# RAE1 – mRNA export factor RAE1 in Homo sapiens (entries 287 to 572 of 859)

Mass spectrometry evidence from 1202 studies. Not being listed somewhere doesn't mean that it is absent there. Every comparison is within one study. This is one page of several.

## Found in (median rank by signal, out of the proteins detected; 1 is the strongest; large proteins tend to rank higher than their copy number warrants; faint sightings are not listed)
OCI-AML2 cells; #1400 of 5200 (2 studies, 1100 to 1800)
iPSC-derived macrophages; #1700 of 7200 (2 studies, 1100 to 2300)
valve interstitial cells; #1700 of 7600 (1 study)
glioblastoma cells; #1600 of 6400 (5 studies, 1000 to 3100)
N/TERT keratinocytes; #1400 of 4700 (1 study)
UT-7 cells; #1500 of 5900 (1 study)
liver metastasis; #1700 of 7000 (1 study)
luminal progenitor cells; #1500 of 5800 (1 study)
tonsil; #1400 of 5000 (1 study)
patient-derived glioblastoma cells; #1300 of 4100 (1 study)
THP-1 cells (Homo sapiens with Semliki Forest virus); #1400 of 4900 (1 study)
glioblastoma stem cells; #1200 of 3400 (1 study)
CD4+ T cells; #1500 of 5200 (4 studies, 980 to 1800)
HBLAK cells; #990 of 2400 (1 study)
SCC61 cells; #1200 of 3300 (1 study)
brainstem organoids; #1100 of 3000 (1 study)
cortical organoids; #1400 of 4900 (4 studies, 880 to 1800)
Patu-T cells; #1100 of 2800 (1 study)
fibroblasts (Homo sapiens with human cytomegalovirus); #1700 of 6600 (1 study)
A549-hACE2 cells; #1700 of 6700 (1 study)
Caco-2 cells; #1400 of 4900 (6 studies, 710 to 1900)
fibroblasts (Homo sapiens with Human betaherpesvirus 5); #1700 of 6900 (1 study)
KG-1 cells; #1600 of 6000 (1 study)
pericytes (Homo sapiens with Human immunodeficiency virus 1 with Severe acute respiratory syndrome coronavirus 2); #1700 of 6500 (1 study)
HPDE cells; #1000 of 2500 (1 study)
DLD-1 cells; #1300 of 3800 (9 studies, middle half 940 to 1500)
HepG2 cells; #1600 of 5800 (21 studies, middle half 1200 to 1700)
NB1 cells; #1900 of 8300 (2 studies, 1800 to 2000)
UM-UC-3 cells; #1300 of 4100 (2 studies, 1200 to 1500)
MDA-MB-231-LM2 cells; #1600 of 5600 (1 study)
HT-29 cells; #1800 of 7100 (6 studies, 820 to 2600)
peripheral blood AML blasts; #1600 of 5500 (1 study)
Hs 578T cells; #1600 of 5800 (1 study)
stratum corneum; #1200 of 3500 (1 study)
MDA-MB-231 cells; #1400 of 4600 (36 studies, middle half 1100 to 1700)
CuFi-5 cells; #1300 of 3700 (1 study)
CD3+ T cells; #1200 of 3100 (1 study)
SNU-387 cells; #1700 of 6300 (2 studies, 1600 to 1700)
H9 embryonic stem cells; #1400 of 4600 (1 study)
PLB-985 cells; #1600 of 5900 (1 study)
MM6 cells; #1600 of 5900 (1 study)
umbilical cord blood; #1000 of 2200 (1 study)
PC-3 cells; #1600 of 5800 (10 studies, middle half 1100 to 1700)
iPSC-derived astrocytes; #1800 of 6800 (4 studies, 1700 to 1800)
PC-3 and PC-3M cells; #1100 of 2600 (1 study)
MelJuSo cells; #1500 of 5000 (2 studies, 1300 to 1700)
NT2 cells; #1700 of 6100 (2 studies, 1400 to 2000)
H460 cells; #1500 of 4800 (2 studies, 1200 to 1800)
BE(2)-C cells; #1600 of 5400 (2 studies, 1300 to 1900)
pancreatic cancer cell lines; #1300 of 3500 (1 study)
CD34+ bone marrow cells; #1400 of 4100 (1 study)
HepAD38 cells; #1400 of 4400 (1 study)
GAMG cells; #1800 of 7000 (2 studies, 1700 to 1900)
ACH-3P cells; #1100 of 2600 (1 study)
lymphoblastoid cells; #1300 of 3600 (2 studies, 1200 to 1400)
HCT116 cells; #1600 of 5300 (33 studies, middle half 1400 to 2100)
U251 cells; #1600 of 5400 (3 studies, 1100 to 2000)
A1847 cells; #1400 of 4400 (1 study)
Mono-Mac-6 cells; #1700 of 6000 (1 study)
iPSC-derived cardiomyocytes; #1700 of 6100 (6 studies, 710 to 2100)
differentiated neural progenitor cells; #1700 of 5900 (1 study)
neural stem cell spheroids; #1100 of 2600 (1 study)
pancreas; #1700 of 6200 (3 studies, 870 to 2700)
NLF cells; #1300 of 3600 (1 study)
lentoid bodies; #2100 of 8700 (1 study)
EOL-1 cells; #1700 of 5900 (1 study)
Huh1 cells; #1700 of 5900 (2 studies, 1200 to 2200)
organotypic epidermis; #1800 of 6700 (1 study)
pericytes (Homo sapiens with Severe acute respiratory syndrome coronavirus 2); #1800 of 6500 (1 study)
TIG-3 cells; #1800 of 6700 (1 study)
WPMY-1 cells; #1200 of 3100 (1 study)
CD8+ CAR-T cells; #1800 of 6400 (1 study)
RT-112 cells; #1100 of 2600 (1 study)
THP-1 cells; #1600 of 5000 (16 studies, middle half 1300 to 1700)
iPSC-derived cortical neurons; #1600 of 5500 (2 studies, 1500 to 1800)
MRC-5 cells (Homo sapiens with Simian adenovirus Y25 with Severe acute respiratory syndrome coronavirus 2); #1700 of 5900 (1 study)
H1299 cells; #1900 of 7300 (3 studies, 1600 to 2900)
MDA-MB-468 cells; #1700 of 5600 (5 studies, 1600 to 2300)
jejunal enteroids; #1800 of 6700 (1 study)
SET-2 cells; #1700 of 5900 (1 study)
regulatory T cells; #1300 of 3100 (1 study)
triple-negative breast cancer cells; #1100 of 2300 (1 study)
SK-OV-3 cells; #1500 of 4400 (4 studies, 930 to 2400)
C1R cells; #1100 of 2200 (1 study)
U-87 MG cells; #1600 of 5200 (4 studies, 1300 to 2200)
hTERT RPE-1 cells; #1900 of 7100 (3 studies, 1800 to 2000)
colon organoids; #1600 of 4800 (2 studies, 1400 to 1700)
chronic lymphocytic leukemia cells; #1400 of 3800 (3 studies, 1200 to 1600)
JSQ-3 cells; #1300 of 3300 (1 study)
COR-L24 cells; #2100 of 8500 (1 study)
22Rv1 cells; #1600 of 5100 (9 studies, middle half 860 to 2600)
temporal cortex; #1700 of 5300 (1 study)
T47D cells; #1500 of 4300 (8 studies, middle half 1200 to 1600)
2102Ep cells; #1300 of 3200 (1 study)
PL45 cells; #1100 of 2500 (1 study)
HFFF-TERT fibroblasts; #1900 of 6900 (2 studies, 1500 to 2300)
A673 cells; #1800 of 5900 (2 studies, 1700 to 1900)
iPSC-derived midbrain progenitor cells; #1900 of 6700 (1 study)
MOLM-13 cells; #1600 of 4800 (4 studies, 1200 to 2000)
Ishikawa cells; #1700 of 5400 (2 studies, 1300 to 2000)
786-O cells; #1100 of 2200 (1 study)
ML-2 cells; #1800 of 5800 (1 study)
conventional CD4+ T cells; #1300 of 3000 (1 study)
pluripotent stem cell-derived neurons; #1500 of 4100 (1 study)
induced neurons; #1800 of 5900 (5 studies, 220 to 2500)
bronchial epithelial cells (Homo sapiens with Severe acute respiratory syndrome-related coronavirus); #1700 of 5400 (1 study)
A549-ACE2 cells (Homo sapiens with Severe acute respiratory syndrome-related coronavirus); #1800 of 5700 (1 study)
SeAx cells; #1400 of 3500 (1 study)
HT-1080 cells; #1600 of 5000 (5 studies, 1200 to 2200)
KG-1a cells; #1800 of 6000 (1 study)
HPAC cells; #1500 of 4300 (2 studies, 1300 to 1700)
astrocytes; #1500 of 4000 (3 studies, 1000 to 1800)
urothelial cells (Homo sapiens with BK polyomavirus); #2000 of 7500 (1 study)
bronchial epithelial cells (Homo sapiens with Severe acute respiratory syndrome coronavirus 2); #1700 of 5400 (1 study)
urothelial tumor cells; #1400 of 3700 (1 study)
iPSC-derived retinal pigment epithelium; #2000 of 7600 (1 study)
MDA-MB-435 cells; #1100 of 2000 (1 study)
induced regulatory T cells; #1400 of 3500 (1 study)
neutrophils; #1300 of 3200 (3 studies, 1000 to 1900)
BeWo b30 cells; #1500 of 4000 (1 study)
A549-ACE2 cells (Homo sapiens with Severe acute respiratory syndrome coronavirus 2); #1800 of 5700 (3 studies, 1400 to 2400)
HEL92.1.7 cells; #1800 of 5800 (1 study)
aortic endothelial cells; #1800 of 6100 (2 studies, 1100 to 2600)
Huh7 cells (Homo sapiens with Dengue virus); #1000 of 1800 (1 study)
urothelial cells; #2000 of 7500 (1 study)
HFFF-TERT fibroblasts (Homo sapiens with Vaccinia virus); #2000 of 6900 (2 studies, 1600 to 2300)
OCI-AML5 cells; #1800 of 5900 (1 study)
NCI-H838 cells; #1300 of 3100 (1 study)
ARPE-19 cells; #1900 of 6600 (2 studies, 1800 to 2100)
CHLA-266 cells; #1200 of 2700 (1 study)
mesangial cells; #2000 of 6800 (1 study)
MKL-1 cells (Homo sapiens with Merkel cell polyomavirus); #1500 of 3900 (1 study)
OE33 cells; #1600 of 4600 (2 studies, 1200 to 2000)
activated CD4+ T cells; #1400 of 3400 (1 study)
trophoblast stem cells; #1700 of 5200 (2 studies, 1300 to 2200)
HSC-6 cells; #1400 of 3200 (1 study)
AsPC-1 cells; #1500 of 4000 (3 studies, 1400 to 1500)
Burkitt lymphoma tumor; #1700 of 4900 (1 study)
VCaP cells; #1900 of 6300 (2 studies, 1700 to 2100)
451Lu cells; #1500 of 4000 (1 study)
NCI-H1975 cells; #1800 of 5500 (2 studies, 1500 to 2100)
BEAS-2B cells; #1700 of 5100 (2 studies, 1100 to 2300)
sperm; #1200 of 2600 (9 studies, middle half 410 to 2000)
HFFF2 cells (Homo sapiens with Human betaherpesvirus 5); #2000 of 6800 (1 study)
Flp-In T-REx 293 cells; #2200 of 8300 (1 study)
HFFF-TERT fibroblasts (Homo sapiens with Human betaherpesvirus 5); #2000 of 7000 (2 studies, 1700 to 2300)
HCC1937 cells; #1500 of 4100 (1 study)
prefrontal cortex; #2200 of 8500 (1 study)
AC16 cells; #1900 of 6500 (2 studies, 1500 to 2400)
tumor pericytes; #1800 of 5600 (1 study)
LNCaP cells; #1900 of 6000 (7 studies, 1500 to 3400)
pancreatic duct-like organoids; #1700 of 5200 (2 studies, 1400 to 2100)
lung; #1900 of 5800 (5 studies, 1200 to 3400)
skin organoid epidermis; #2000 of 7100 (1 study)
lung microvascular endothelial cells; #1700 of 4600 (1 study)
bone marrow mesenchymal stem cells; #1800 of 5500 (2 studies, 1800 to 1900)
iPSC-derived cardiomyocyte differentiation culture; #1600 of 4400 (1 study)
SCC-25 cells; #1400 of 3300 (1 study)
THP-1 macrophages; #1700 of 4800 (8 studies, middle half 1400 to 2000)
EA.hy926 cells; #2200 of 7900 (2 studies, 1800 to 2600)
dentate gyrus; #1700 of 4900 (1 study)
differentiated SH-SY5Y cells; #900 of 1300 (1 study)
IMR-32 cells; #1400 of 3200 (1 study)
SKM-1 cells; #1900 of 6000 (1 study)
midbrain organoids; #2000 of 6300 (1 study)
transplanted colon organoids; #1700 of 4700 (1 study)
CaOV3 cells; #1800 of 5000 (1 study)
iPSC-derived microglia; #2000 of 6700 (2 studies, 1900 to 2100)
H441 cells; #2200 of 7600 (3 studies, 1300 to 2500)
cultured adipocytes; #1900 of 6000 (1 study)
cultured cancer cells; #2300 of 8300 (1 study)
MCF10A cells; #1700 of 4500 (10 studies, middle half 1300 to 2000)
UPMD2 cells; #1400 of 3200 (1 study)
retinal pigment epithelium; #2100 of 7100 (1 study)
glioblastoma primary cells; #1400 of 3200 (1 study)
HCCLM3 cells; #1900 of 5800 (1 study)
Huh7 cells (Homo sapiens with Poliovirus); #1100 of 1800 (1 study)
granulosa cells; #1800 of 5200 (2 studies, 1500 to 2100)
A549-ACE2 cells; #1900 of 5700 (3 studies, 1400 to 2400)
SK-MEL-2 cells; #2000 of 6600 (1 study)
AGS cells; #1800 of 5300 (3 studies, 1200 to 1900)
bone marrow plasma cells; #1800 of 4900 (2 studies, 1700 to 1900)
H1975 cells; #1400 of 3000 (1 study)
adipose-derived stem cells; #1400 of 3100 (1 study)
SD-1 cells; #1900 of 5700 (1 study)
colorectal cancer organoids; #2000 of 6200 (3 studies, 1900 to 2500)
A375R cells; #1900 of 5600 (1 study)
tumor; #2000 of 6200 (1 study)
SUIT-2 cells; #1200 of 2300 (2 studies, 1100 to 1300)
NCI-H292 cells; #1100 of 2000 (1 study)
GP2d cells; #2000 of 6200 (1 study)
H4 neuroglioma cells; #1500 of 3500 (1 study)
SUM159PT cells; #1900 of 5600 (5 studies, 1200 to 2100)
NT2-D1 cells; #1800 of 4800 (1 study)
breast tumor; #1800 of 4600 (5 studies, 1600 to 2600)
fibroblasts; #2000 of 5700 (6 studies, 1400 to 3000)
HEL cells; #1900 of 5500 (1 study)
meibomian gland carcinoma cells; #1600 of 3800 (1 study)
oocytes; #1100 of 1900 (1 study)
RCC4 cells; #2100 of 6300 (1 study)
OCI-AML3 cells; #1700 of 4300 (3 studies, 1400 to 1800)
LM2 cells; #2200 of 7400 (1 study)
A549 cells (Homo sapiens with Influenza B virus); #1900 of 5300 (1 study)
A549 cells (Homo sapiens with Human adenovirus C serotype 5); #2000 of 5600 (1 study)
HPNE cells; #1800 of 4900 (1 study)
Huh7 cells (Homo sapiens with Zika virus); #1100 of 1800 (1 study)
DU145 cells; #2100 of 6200 (2 studies, 1700 to 2400)
cancer-associated fibroblasts; #2200 of 6700 (2 studies, 1800 to 2500)
osteoblasts; #2200 of 7100 (1 study)
coronary artery smooth muscle cells; #1700 of 4000 (1 study)
H226 cells; #1500 of 3100 (1 study)
HPAF-II cells; #1400 of 2700 (3 studies, 1200 to 1600)
MRC-5 cells; #1800 of 4700 (2 studies)
SK-HEP-1 cells; #1600 of 3600 (1 study)
intrahepatic cholangiocarcinoma cell lines; #1400 of 2700 (1 study)
bile duct; #1800 of 4600 (1 study)
LPS141 cells; #2200 of 6600 (1 study)
SiHa cells (Homo sapiens with Human papillomavirus type 16); #1700 of 3900 (1 study)
SW1710 cells; #1300 of 2500 (1 study)
PNT1A cells; #2000 of 5300 (1 study)
craniopharyngioma; #1600 of 3600 (1 study)
exocrine pancreas; #2100 of 5800 (2 studies, 1000 to 3100)
SQ20B cells; #1500 of 3200 (1 study)
MKN cells; #1300 of 2200 (1 study)
cholangiocytes; #2300 of 7500 (1 study)
OMM2.5 cells; #1600 of 3400 (1 study)
kidney endothelial cells; #2500 of 8500 (1 study)
foreskin fibroblasts; #1500 of 3000 (3 studies, 1400 to 2300)
colorectal adenoma; #2200 of 6300 (2 studies, 1500 to 2800)
HFE cells; #1100 of 1700 (1 study)
brain endothelial cells; #2500 of 8500 (1 study)
ovarian tumor; #2300 of 7300 (3 studies, 1600 to 2600)
renal proximal tubular epithelial cells (Homo sapiens with BK polyomavirus); #2400 of 7500 (1 study)
pancreatic tumor; #2500 of 8200 (2 studies, 1900 to 3100)
Expi293F cells; #1600 of 3400 (1 study)
renal proximal tubular epithelial cells; #2400 of 7500 (1 study)
lung endothelial cells; #2600 of 8500 (1 study)
iPSC-derived midbrain dopaminergic neurons; #2300 of 6800 (2 studies, 1900 to 2700)
H1792 cells; #1500 of 2900 (1 study)
JHOC-5 cells; #2300 of 6900 (2 studies, 1200 to 3400)
SCC13 cells; #1800 of 4400 (1 study)
pheochromocytoma cells; #1700 of 3600 (1 study)
H292 cells; #1100 of 1700 (1 study)
C3A cells; #1600 of 3400 (1 study)
92-1 cells; #1500 of 2900 (1 study)
dermal microvascular endothelial cells; #2300 of 6700 (2 studies)
limbal epithelial stem cells; #1800 of 4100 (1 study)
breast cell lines; #1400 of 2300 (1 study)
oral squamous cell carcinoma; #1900 of 4600 (1 study)
colon cancer cells; #2200 of 6100 (1 study)
CA1 region of hippocampus; #2100 of 5300 (1 study)
MDA-MB-415 cells; #1800 of 4000 (1 study)
HD-MB03 cells; #1900 of 4300 (2 studies, 1800 to 2000)
choroid plexus organoids; #2300 of 6300 (1 study)
thoracic aorta; #2400 of 6800 (1 study)
iPSC-derived cardioids; #1900 of 4600 (1 study)
OE19 cells; #1600 of 3200 (1 study)
NUGC cells; #1400 of 2200 (1 study)
HFFF2 cells; #2400 of 6700 (1 study)
epidermis of skin equivalent; #1700 of 3700 (1 study)
breast; #2300 of 6600 (2 studies, 1600 to 3100)
HMEC-1 cells; #1700 of 3300 (1 study)
RPTEC/TERT1 cells; #1700 of 3300 (2 studies, 1600 to 1700)
dermal fibroblasts; #2200 of 5700 (9 studies, middle half 1700 to 2600)
prostate; #2000 of 4700 (2 studies, 1700 to 2300)
cardiac organoids; #2100 of 5200 (2 studies, 1900 to 2300)
skin fibroblasts; #1900 of 4400 (7 studies, 1100 to 2400)
hippocampal graft (Homo sapiens with Mus musculus); #2600 of 7600 (1 study)
SaOS-2 cells; #2400 of 7000 (1 study)
teratoma; #1700 of 3400 (1 study)
Hs 766T cells; #1400 of 2400 (2 studies, 1400 to 1500)
CHME3 cells; #1800 of 3800 (1 study)
SU-DIPGXIII cells; #1500 of 2600 (1 study)
semen; #1200 of 1800 (1 study)
colon; #2000 of 4600 (4 studies, 2000 to 2800)
Capan-2 cells; #1400 of 2400 (3 studies, 1300 to 1600)
kidney organoids; #1800 of 3800 (2 studies, 990 to 2700)
coronary artery endothelial cells; #2000 of 4700 (3 studies, 1800 to 2200)
EGI-1 cells; #2300 of 5800 (1 study)
HFF-1 cells (Homo sapiens with Human betaherpesvirus 5); #2100 of 5100 (1 study)
UMRC-2 cells; #1500 of 2400 (1 study)
intestinal organoid monolayers (Homo sapiens with microbial community); #2400 of 6300 (1 study)
WM-266-4 cells; #1500 of 2500 (1 study)
K029A cells; #2400 of 6600 (1 study)
dermal lymphatic endothelial cells; #2000 of 4600 (1 study)
liver endothelial cells; #2800 of 8400 (1 study)